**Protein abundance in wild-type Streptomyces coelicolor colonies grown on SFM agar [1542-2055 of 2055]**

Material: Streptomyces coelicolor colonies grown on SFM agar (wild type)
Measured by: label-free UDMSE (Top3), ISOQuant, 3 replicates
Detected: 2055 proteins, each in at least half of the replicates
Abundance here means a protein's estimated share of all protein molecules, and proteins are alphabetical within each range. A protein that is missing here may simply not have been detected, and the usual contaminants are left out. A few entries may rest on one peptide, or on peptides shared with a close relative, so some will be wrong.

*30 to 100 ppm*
Putative ketoacyl reductase (actIII)
Actinorhodin polyketide dimerase (actVB)
Acylphosphatase (acyP)
Adenosine deaminase 1 (add1)
N-acetyl-gamma-glutamyl-phosphate reductase (argC)
Acetylornithine aminotransferase (argD)
Arginine repressor (argR)
3-phosphoshikimate 1-carboxyvinyltransferase 2 (aroA2)
(R)-citramalate synthase (cimA)
NAD-dependent protein deacetylase 2 (cobB2)
D-amino-acid oxidase (dao)
dCTP deaminase, dUMP-forming (dcd)
D-alanine--D-alanine ligase (ddl)
Peptide deformylase 1 (def1)
Diaminobutyrate--2-oxoglutarate transaminase (ectB)
Beta-ketoacyl-[acyl-carrier-protein] synthase III 1 (fabH1)
Fe(3+) ions import ATP-binding protein FbpC (fbpC)
Alpha-1,4-glucan:maltose-1-phosphate maltosyltransferase 2 (glgE2)
Phosphoglucosamine mutase (glmM)
Glutamine--fructose-6-phosphate aminotransferase [isomerizing] (glmS)
Gas vesicle protein A1 (gvpA1)
Imidazoleglycerol-phosphate dehydratase (hisB)
Imidazole glycerol phosphate synthase subunit HisH (hisH)
RNA polymerase principal sigma factor HrdD (hrdD)
D-hydantoinase (hyuA)
2-isopropylmalate synthase (leuA)
tRNA-2-methylthio-N(6)-dimethylallyladenosine synthase (miaB)
Chorismate dehydratase (mqnA)
Cyclic dehypoxanthine futalosine synthase (mqnC)
1,4-dihydroxy-6-naphtoate synthase (mqnD)
Aminodeoxyfutalosine synthase (mqnE)
UDP-N-acetylmuramate--L-alanine ligase (murC)
UDP-N-acetylmuramoylalanine--D-glutamate ligase (murD)
Quinolinate synthase (nadA)
NAD kinase 1 (nadK1)
PTS system N-acetylglucosamine-specific EIIB component (nagF)
Phosphoenolpyruvate carboxykinase [GTP] (pckG)
Peptidase E (pepE)
Peptide chain release factor 1 (prfA)
Release factor glutamine methyltransferase (prmC)
Glutamate 5-kinase (proB)
Peptidyl-tRNA hydrolase (pth)
Dihydroorotate dehydrogenase (quinone) (pyrD)
Orotate phosphoribosyltransferase (pyrE)
Recombination protein RecR (recR)
Redox-sensing transcriptional repressor Rex (rex)
6,7-dimethyl-8-ribityllumazine synthase (ribH)
Ribosome maturation factor RimP (rimP)
Large ribosomal subunit protein bL28A (rpmB1)
Holliday junction branch migration complex subunit RuvA (ruvA)
Transcriptional regulator (SCO0047)
Ascorbate-specific PTS system EIIA component (SCO0137)
Membrane protein (SCO0143)
CBS domain-containing protein (SCO0170)
Zinc-containing dehydrogenase (SCO0179)
Oxidoreductase (SCO0192)
UspA domain-containing protein (SCO0198)
Alcohol dehydrogenase (SCO0199)
Oxidoreductase (Putative secreted protein) (SCO0229)
VOC domain-containing protein (SCO0242)
Transcriptional regulator (SCO0250)
Dienelactone hydrolase domain-containing protein (SCO0254)
MIP18 family-like domain-containing protein (SCO0258)
Oxidoreductase (SCO0276)
Probable transcriptional regulator (SCO0289)
Transcriptional regulator (SCO0296)
Oxidoreductase (SCO0299)
TetR-family transcriptional regulator (SCO0310)
Secreted protein (SCO0324)
Short chain oxidoreductase (SCO0330)
Short chain oxidoreductase (Putative secreted protein) (SCO0331)
Fumarylacetoacetase-like C-terminal domain-containing protein (SCO0361)
Enoyl-CoA hydratase (SCO0364)
GDP-mannose 6-dehydrogenase (SCO0382)
Transferase (SCO0393)
PIG-L family deacetylase (SCO0394)
Membrane protein (SCO0399)
DUF1838 domain-containing protein (SCO0417)
Homoserine dehydrogenase (SCO0420)
Hydrolase (SCO0427)
Secreted protein (SCO0472)
Probable phosphoketolase (SCO0617)
SCO0645
Oxidoreductase (SCO0739)
Oxidoreductase (SCO0763)
Nuclear transport factor 2 family protein (SCO0771)
Elongation factor G-binding protein C-terminal treble-clef zinc-finger domain-containing protein (SCO0795)
TetR-family regulator (SCO0857)
histidine kinase (SCO0871)
TetR-family transcriptional regulator (SCO0887)
Microbial-type PARG catalytic domain-containing protein (SCO0909)
Reductase iron-sulfur protein (SCO0922)
SAM-dependent methyltransferase (SCO0929)
Integral membrane protein (SCO0934)
Diacylglycerol O-acyltransferase (SCO0958)
ROK family regulatory protein (SCO1039)
Sugar transport sugar binding protein (SCO1056)
Two component system response regulator (SCO1070)
Hydrogenase (SCO1073)
Acyltransferase (SCO1085)
Uncharacterized protein (SCO1089)
TetR-family regulatory protein (SCO1094)
MarR-family regulatory protein (SCO1098)
Secreted protein (SCO1105)
Oxidoreductase (SCO1112)
Hydrolase (SCO1120)
Secreted protein (SCO1138)
ABC transporter transmembrane subunit (SCO1147)
Helicase (SCO1152)
MarR-family transcriptional regulator (SCO1191)
Reductase (SCO1201)
Transcriptional regulatory protein (SCO1210)
SCO1212
Amidinotransferase (SCO1222)
Reductase (SCO1229)
Acetyltransferase (SCO1250)
Uncharacterized protein (SCO1256)
Transcriptional regulatory protein (SCO1261)
GNAT family N-acetyltransferase (SCO1293)
Transcriptional regulatory protein (SCO1299)
Membrane protein (SCO1319)
Oxidoreductase (SCO1335)
Oxidoreductase (SCO1371)
Glutamate--cysteine ligase (SCO1373)
Secreted protein (SCO1374)
BFN domain-containing protein (SCO1382)
EAL domain-containing protein (SCO1397)
SCO1399
Ankyrin-like protein (SCO1414)
Membrane protein (SCO1422)
Amidohydrolase 3 domain-containing protein (SCO1424)
Conserved hypothetical Sun-family protein SCL6.29c (SCO1472)
SCO1498
Membrane protein (SCO1524)
HIT domain-containing protein (SCO1530)
Thioredoxin domain-containing protein (SCO1544)
rRNA methylase (SCO1552)
Lipoprotein (SCO1557)
glycerophosphodiester phosphodiesterase (SCO1565)
histidine kinase (SCO1596)
Mini-circle uncharacterized 19.1 kDa protein (SCO1604)
Alanine racemase N-terminal domain-containing protein (SCO1609)
Zinc metalloprotease (SCO1652)
Glycerol-3-phosphate dehydrogenase (SCO1661)
DUF3090 domain-containing protein (SCO1665)
ATP/GTP-binding protein (SCO1669)
Transcriptional regulator (SCO1678)
TetR transcriptional regulator (SCO1691)
Alcohol dehydrogenase (Zinc-binding) (SCO1705)
GntR-family transcriptional regulator (SCO1728)
Methyltransferase type 11 domain-containing protein (SCO1731)
Iron-siderophore uptake system ATP-binding component (SCO1785)
GCN5-related N-acetyltransferase-like domain-containing protein (SCO1788)
Two component response regulator (SCO1801)
Enoyl-CoA hydratase/isomerase (SCO1838)
ABC transporter ATP binding protein (SCO1840)
Secreted protein (SCO1843)
SCO1851
Precorrin-6Y C5,15-methyltransferase (SCO1856)
Nucleotidyltransferase (SCO1931)
Secreted protein (SCO2001)
Formate dehydrogenase (SCO2004)
SCO2014
Nucleotidase (SCO2015)
Amino acid decarboxylase (SCO2017)
DNA-binding protein (SCO2047)
Membrane protein (SCO2096)
Carotenoid dehydrogenase (Putative secreted protein) (SCO2101)
Oxidoreductase (SCO2106)
glycine oxidase (SCO2107)
Two-component system regulator (SCO2120)
Phospholipid/glycerol acyltransferase domain-containing protein (SCO2122)
Aminotransferase (SCO2157)
Methyltransferase (SCO2170)
Transcriptional regulator (SCO2209)
Tetratrico peptide repeat group 5 domain-containing protein (SCO2219)
Lyase (SCO2237)
Probable heme oxygenase (SCO2267)
TetR-family transcriptional regulator (SCO2280)
Phosphoribosyltransferase (SCO2362)
ATP/GTP-binding protein (SCO2363)
SCO2373
Aldo/keto reductase (SCO2377)
Beta-lactamase-related domain-containing protein (SCO2380)
Secreted protein (SCO2394)
Oxidoreductase (SCO2397)
Dehydratase (SCO2401)
Aldose 1-epimerase (SCO2407)
Calcium-binding protein (SCO2439)
Fatty acid synthase (SCO2444)
ABC-transporter metal-binding lipoprotein (SCO2505)
Glycosyltransferase (SCO2590)
Uncharacterized protein (SCO2593)
Exopolysaccharide phosphotransferase SCO2594 (SCO2594)
SCO2610
Sugar hydrolase (SCO2661)
Uncharacterized protein (SCO2676)
Sulfatase-modifying factor enzyme-like domain-containing protein (SCO2695)
SCO2748
Lipoprotein (SCO2764)
SCO2778
DUF4429 domain-containing protein (SCO2787)
Decarboxylase (SCO2823)
DUF3830 family protein (SCO2827)
Carboxymuconolactone decarboxylase-like domain-containing protein (SCO2885)
DUF1707 domain-containing protein (SCO2893)
10 kDa chaperonin (SCO2899)
CysO-cysteine peptidase (SCO2913)
endopeptidase La (SCO2934)
Oxidoreductase (SCO2940)
Membrane protein (SCO2953)
Acetyltransferase (SCO3006)
Winged helix-turn-helix domain-containing protein (SCO3007)
SCO3066
ABC transporter ATP-binding protein (SCO3089)
Oxidoreductase (SCO3092)
Secreted protein (SCO3097)
NTP pyrophosphohydrolase MazG-like domain-containing protein (SCO3100)
SCO3102
SUKH-4 family immunity protein (SCO3115)
histidine kinase (SCO3119)
Two-component system response regulator (SCO3134)
SCO3138
Lipoprotein (SCO3194)
Secreted protein (SCO3222)
ABC transporter ATP-binding protein (SCO3224)
SCO3233
Secreted protein (SCO3244)
SCO3259
MerR-family transcriptional regulator (SCO3275)
Regulatory protein (SCO3291)
DUF4232 domain-containing protein (SCO3310)
Transcriptional regulator (SCO3346)
Probable redox regulatory protein SCO3349 (SCO3349)
DUF2520 domain-containing protein (SCO3384)
SCO3398
SCO3401
Clp R domain-containing protein (SCO3433)
Plastocyanin-like domain-containing protein (SCO3440)
DUF5655 domain-containing protein (SCO3509)
DNA polymerase (SCO3541)
Nudix hydrolase domain-containing protein (SCO3573)
Ion-transporting ATPase (SCO3577)
Ion-transporting ATPase (SCO3578)
Transpeptidase (SCO3580)
Membrane protei (SCO3620)
Two-component system regulator (SCO3638)
Lipase/esterase (SCO3644)
Regulatory protein (SCO3664)
SCO3731
Two component system response regulator (SCO3756)
FHA domain-containing protein (SCO3843)
Peptidyl-prolyl cis-trans isomerase (SCO3856)
Glycosyltransferase 2-like domain-containing protein (SCO3865)
Decarboxylase (SCO3871)
Integral membrane protein (SCO3872)
SCO3892
N-acetyltransferase domain-containing protein (SCO3913)
Uncharacterized protein SCO3923 (SCO3923)
SCO3945
SCO3947
SCO3962
Protease (Putative secreted protein) (SCO3977)
Fe-S cluster assembly protein HesB (SCO4047)
ATPase (SCO4058)
Sporulation associated protein (SCO4114)
MarR-family transcriptional regulator (SCO4122)
Two-component systen response regulator (SCO4156)
Protease (SCO4157)
Secreted protein (SCO4163)
TetR-family transcriptional regulator (SCO4167)
Uncharacterized N-acetyltransferase SCO4186 (SCO4186)
YbjN domain-containing protein (SCO4205)
Guanyltransferase (SCO4238)
Uncharacterized protein (SCO4244)
Gp5/Type VI secretion system Vgr protein OB-fold domain-containing protein (SCO4246)
Reductase (SCO4280)
Sugar kinase (SCO4283)
Trehalose 6-phosphate phosphatase (SCO4288)
Uncharacterized protein (SCO4306)
Metal-dependent HD superfamily phosphohydrolase (SCO4312)
Mycothiol-dependent maleylpyruvate isomerase metal-binding domain-containing protein (SCO4314)
ATP/GTP binding protein (SCO4316)
Calcium-transporting ATPase CtpE (SCO4332)
ABC transport system ATP-binding protein (SCO4397)
DNA primase/polymerase bifunctional N-terminal domain-containing protein (SCO4398)
Acetyltransferase (SCO4417)
Hydrolase (SCO4422)
Lyase (SCO4436)
DNA-binding protein (SCO4441)
TetR-family transcriptional regulator (SCO4450)
Integral membrane protein (SCO4474)
Membrane protein (SCO4584)
ABC transporter ATP-binding protein (SCO4585)
Aminopeptidase (Putative secreted protein) (SCO4589)
Integral membrane protein (SCO4610)
Methyltransferase type 11 domain-containing protein (SCO4638)
SCO4684
Cupin type-2 domain-containing protein (SCO4689)
SCO4742
Gcp-like domain-containing protein (SCO4750)
YCII-related domain-containing protein (SCO4756)
Serine/threonine protein kinase (SCO4776)
Integral membrane protein (SCO4812)
SCO4813
D-alanyl-D-alanine carboxypeptidase (SCO4847)
TetR-family transcriptional regulator (SCO4871)
Class I SAM-dependent methyltransferase (SCO4872)
Peptidase (SCO4883)
SCO4890
non-specific serine/threonine protein kinase (SCO4911)
biotin--[biotin carboxyl-carrier protein] ligase (SCO4927)
enoyl-CoA hydratase (SCO4930)
SCO4950
ATP/GTP-binding protein (SCO4955)
ABC-type xenobiotic transporter (SCO4963)
SCO5076
SCO5078
SCO5081
SCO5082
Actinorhodin polyketide putative beta-ketoacyl synthase 1 (SCO5087)
Actinorhodin polyketide putative beta-ketoacyl synthase 2 (SCO5088)
SPOR domain-containing protein (SCO5101)
Peptide transport system ATP-binding protein (SCO5121)
N-acetyltransferase domain-containing protein (SCO5134)
SCO5139
Polymerase/histidinol phosphatase N-terminal domain-containing protein (SCO5161)
Hydrolase (SCO5172)
Peptidase (SCO5185)
NAD(+) diphosphatase (SCO5186)
AIM24 family protein (SCO5197)
TetR-family transcriptional regulator (SCO5209)
KANL3/Tex30 alpha/beta hydrolase-like domain-containing protein (SCO5215)
Sugar hydrolase (SCO5235)
histidine kinase (SCO5239)
Transcription regulator PadR N-terminal domain-containing protein (SCO5264)
DUF3291 domain-containing protein (SCO5300)
Uncharacterized protein (SCO5389)
AIM24 family protein (SCO5407)
Lipoprotein (SCO5457)
Cupin type-2 domain-containing protein (SCO5497)
Acetyltransferase (SCO5503)
proline dehydrogenase (SCO5519)
Membrane protein (SCO5530)
DNA methylase (SCO5567)
HTH hxlR-type domain-containing protein (SCO5574)
Rossmann fold nucleotide-binding protein (SCO5651)
Aldehyde dehydrogenase (SCO5679)
N-acetyltransferase domain-containing protein (SCO5698)
Secreted protein (SCO5728)
Regulatory protein (SCO5747)
SCO5774
Aminopeptidase N (SCO5795)
SCO5796
Secreted protein (SCO5797)
Hydrolase (SCO5809)
Transcriptional regulatory protein (SCO5828)
Alkaline phosphatase family protein (SCO5844)
DNA-binding protein (SCO5855)
FAD-dependent oxidoreductase (SCO5857)
EcsC family protein (SCO5865)
Probable ABC-transport system ATP binding protein (SCO6010)
Xylose transport system permease protein XylH (SCO6011)
Ribonuclease (SCO6028)
Lipoprotein (SCO6040)
Coproporphyrinogen III oxidase (SCO6041)
Membrane protein (SCO6052)
SCO6068
Secreted solute binding protein (SCO6070)
SCO6071
Aminoglycoside phosphotransferase domain-containing protein (SCO6085)
Lipoprotein (SCO6096)
SCO6099
assimilatory sulfite reductase (ferredoxin) (SCO6102)
Secreted protein (SCO6104)
Uncharacterized protein (SCO6124)
Carboxypeptidase (SCO6131)
Two-component system response regulator (SCO6140)
Polymerase/histidinol phosphatase N-terminal domain-containing protein (SCO6145)
PPM-type phosphatase domain-containing protein (SCO6154)
Putative hydroxypyruvate isomerase (SCO6206)
RHS repeat-associated core domain-containing protein (SCO6220)
Secreted protein (SCO6224)
Secreted protein (SCO6225)
SCO6246
Reductase (SCO6264)
Oxidoreductase beta-subunit (SCO6269)
Secreted FAD-binding protein (SCO6272)
Epoxide hydrolase (SCO6277)
Diaminobutyrate-pyruvate aminotransferase (SCO6279)
FAD-binding protein (SCO6281)
NAD(P)-binding domain-containing protein (SCO6283)
Dihydropicolinate synthase (SCO6292)
Oxidoreductase (SCO6416)
(S)-ureidoglycine aminohydrolase cupin domain-containing protein (SCO6433)
Methylated-DNA--protein-cysteine methyltransferase (SCO6462)
Crotonyl-CoA reductase (SCO6473)
Dehydrogenase (SCO6495)
Aminotransferase class I/classII large domain-containing protein (SCO6522)
SAM-dependent methyltransferase (SCO6536)
Membrane protein (SCO6544)
ROK family protein (SCO6566)
Secreted protein (SCO6608)
Pyrrolo-quinoline quinone repeat domain-containing protein (SCO6621)
HTH cro/C1-type domain-containing protein (SCO6629)
Solute-binding lipoprotein (SCO6644)
Dehydrogenase (SCO6648)
DNA-binding protein (SCO6675)
Secreted protein (SCO6705)
DNA ligase (ATP) (SCO6707)
DNA ligase D polymerase domain-containing protein (SCO6709)
Oxidoreductase (Putative secreted protein) (SCO6723)
SalK (SCO6745)
Integral membrane transferase (SCO6752)
Glycerol dehydrogenase (SCO6754)
ABC transporter ATP-binding component (SCO6758)
Phytoene synthase (SCO6759)
Polyprenyl synthatase (SCO6763)
SCO6797
ABC transporter binding lipoprotein (SCO6816)
CTP synthase (glutamine hydrolyzing) (SCO6821)
Oxidoreductase (SCO6829)
SCO6832
SCO6835
Uncharacterized protein (SCO6862)
RelA/SpoT domain-containing protein (SCO6952)
Protease (SCO6995)
Sugar-binding lipoprotein (SCO7013)
Probable LacI-family transcriptional regulatory protein (SCO7014)
Phospholipase (SCO7081)
L-aspartate oxidase (SCO7109)
Dihydrolipoamide acetyltransferase component of pyruvate dehydrogenase complex (SCO7123)
Lipase (SCO7131)
Polyketide synthase (SCO7221)
Pyridine nucleotide-disulfide oxidoreductase domain-containing protein 2 (SCO7241)
UspA domain-containing protein (SCO7247)
VOC domain-containing protein (SCO7267)
Stress-inducible protein (SCO7299)
FAD-dependent oxidoreductase 2 FAD-binding domain-containing protein (SCO7304)
protein-serine/threonine phosphatase (SCO7320)
PPM-type phosphatase domain-containing protein (SCO7321)
Lipoprotein (SCO7460)
Coenzyme Q-binding protein COQ10 START domain-containing protein (SCO7524)
MerR-family transcriptional regulator (SCO7585)
GlcNAc-PI de-N-acetylase (SCO7632)
Transaldolase 1 (tal1)
Trans-aconitate 2-methyltransferase (tam)
tRNA(Ile)-lysidine synthase (tilS)
Tryptophan--tRNA ligase 1 (trpS1)
Elongation factor Tu-3 (tuf3)
Uracil-DNA glycosylase 2 (ung2)

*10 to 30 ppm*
Acetylglutamate kinase (argB)
Pyridoxine/pyridoxamine 5'-phosphate oxidase (pdxH)
Pyridoxal 5'-phosphate synthase subunit PdxT (pdxT)
Ribosomal protein uS12 methylthiotransferase RimO (rimO)
UspA domain-containing protein (SCO0200)
Probable methyltransferase (SCO0408)
DUF5302 domain-containing protein (SCO0500)
Hydrolase (SCO0748)
LacI-family transcriptional regulatory protein (SCO0806)
succinate dehydrogenase (SCO0923)
UspA domain-containing protein (SCO0937)
DNA polymerase III (SCO1534)
Phosphotransferase (SCO1689)
Aldehyde dehydrogenase (SCO1706)
Transferase (SCO1759)
NAD-dependent epimerase/dehydratase domain-containing protein (SCO1896)
Putative gluconeogenesis factor (SCO1951)
Oxidoreductase (SCO2285)
Lipoprotein (SCO2392)
SCO2488
Adenine deaminase (SCO2546)
DNA polymerase III subunit delta (SCO2564)
Methyltransferase (SCO2814)
SCO2882
O-phosphoserine sulfhydrylase (SCO2910)
ABC-type quaternary amine transporter (SCO2931)
VWA domain-containing protein (SCO3050)
Transcriptional regulator (SCO3075)
Methyltransferase type 11 domain-containing protein (SCO3340)
SCO3351
HTH cro/C1-type domain-containing protein (SCO3421)
HTH marR-type domain-containing protein (SCO3632)
Two-component system regulator (SCO3640)
Aminodeoxychorismate synthase (SCO3851)
Oxidoreductase (SCO3978)
Lipid/polyisoprenoid-binding YceI-like domain-containing protein (SCO4030)
Polyprenyl diphosphate synthase (SCO4583)
SCO4683
Lipoprotein (SCO4739)
Transcriptional regulator (SCO4754)
SCO4800
SalK (SCO4899)
SCO5032
Actinorhodin polyketide synthase bifunctional cyclase/dehydratase (SCO5090)
SCO5251
VOC domain-containing protein (SCO5398)
UvrD-like helicase ATP-binding domain-containing protein (SCO5439)
VOC domain-containing protein (SCO5853)
Small RNA 2'-O-methyltransferase (SCO5972)
Phosphatase (SCO5973)
Calcineurin-like phosphoesterase domain-containing protein (SCO6075)
SCO6422
Dehydrogenase (SCO6496)
Transcriptional regulator (SCO6694)
Secreted protein (SCO6811)
SCO6834
ParB N-terminal domain-containing protein (SCO6877)
DNA-binding phage zinc finger domain-containing protein (SCO6923)
SCO6992
RNA polymerase sigma factor (SCO6996)
SCO7466
Cell division protein SepF 1 (sepF1)
Toxin YoeB (yoeB)